Plasma lipid changes after one month of a low-carbohydrate (South Beach) weight-loss diet in breast cancer survivors

Obese postmenopausal breast cancer survivors began losing weight on the South Beach diet, which restricts refined carbohydrates. Plasma lipids after one month were compared with enrolment samples by reversed-phase LC-MS in positive mode.

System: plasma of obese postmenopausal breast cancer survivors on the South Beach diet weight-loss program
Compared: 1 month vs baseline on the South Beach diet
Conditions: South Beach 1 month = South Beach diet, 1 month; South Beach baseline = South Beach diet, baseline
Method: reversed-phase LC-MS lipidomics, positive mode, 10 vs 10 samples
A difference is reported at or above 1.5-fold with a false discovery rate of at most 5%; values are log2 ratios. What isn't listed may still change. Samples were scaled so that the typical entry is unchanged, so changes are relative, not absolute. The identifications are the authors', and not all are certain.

Of 546 compounds tested, 3 were higher and 28 lower in “South Beach 1 month” than in “South Beach baseline”.

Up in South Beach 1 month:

| Name | Log2 fold change | Replicates agreeing | q |
| --- | --- | --- | --- |
| TG 57:4 | +1.0 | 9/10 | 0.003 |
| TG 59:4 | +0.9 | 10/10 | 0.01 |
| PC 38:4 | +0.8 | 10/10 | 0.008 |

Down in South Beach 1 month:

| Compound | Log2 fold change | Replicates agreeing | q |
| --- | --- | --- | --- |
| TG 44:1 | -1.7 | 9/10 | 0.05 |
| TG 46:1 | -1.6 | 9/10 | 0.03 |
| TG 46:2 | -1.5 | 9/10 | 0.02 |
| TG 44:2 | -1.5 | 9/10 | 0.04 |
| PC 28:0 | -1.4 | 10/10 | 0.004 |
| TG 48:3 | -1.4 | 10/10 | 0.01 |
| TG 46:3 | -1.4 | 9/10 | 0.03 |
| DG 32:2 | -1.3 | 9/10 | 0.05 |
| TG 50:5 | -1.1 | 10/10 | 0.003 |
| PC 30:1 | -1.1 | 10/10 | 0.003 |
| TG 52:7 | -1.0 | 10/10 | 0.002 |
| PE 40:3 | -1.0 | 10/10 | 0.03 |
| PC 32:2 | -1.0 | 10/10 | 0.002 |
| DG 30:1 | -1.0 | 9/9 | 0.05 |
| TG 55:9 | -0.9 | 10/10 | 0.05 |
| PC 34:4 | -0.9 | 10/10 | 0.003 |
| TG 62:6 | -0.9 | 10/10 | 0.04 |
| TG 49:4 | -0.9 | 10/10 | 0.05 |
| LPC 14:0 | -0.9 | 10/10 | 0.002 |
| PC 38:3 | -0.9 | 10/10 | 0.003 |
| TG 50:4 | -0.9 | 10/10 | 0.04 |
| PC 29:0 | -0.8 | 10/10 | 0.04 |
| PC 34:5 | -0.8 | 10/10 | 0.004 |
| SM 30:1 | -0.7 | 10/10 | 0.03 |
| PC 32:4 | -0.7 | 10/10 | 0.05 |
| TG 52:6 | -0.7 | 10/10 | 0.008 |
| PC 33:3 | -0.7 | 8/10 | 0.05 |
| PC 32:3 | -0.6 | 10/10 | 0.01 |

Triacylglycerols dominate the decreases, led by TG 44:1, TG 46:1 and TG 46:2, each about threefold lower, together with short PCs and DG 30:1 and DG 32:2. Cutting carbohydrate is expected to lower hepatic de novo lipogenesis, which produces these palmitate- and myristate-rich species. Three rows rise, led by the odd-chain TG 57:4.